**Oryza sativa OsJ_27954, Uncharacterized protein**

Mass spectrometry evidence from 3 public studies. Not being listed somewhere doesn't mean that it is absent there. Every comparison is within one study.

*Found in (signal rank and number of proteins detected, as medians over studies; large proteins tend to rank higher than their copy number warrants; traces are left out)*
seed — no. 510 of 6000 (1 study)
leaf — no. 1900 of 7800 (3 studies, 1100 to 6100)

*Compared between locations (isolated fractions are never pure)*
seed vs leaf [Oryza sativa]: 5.6-fold higher (n=3)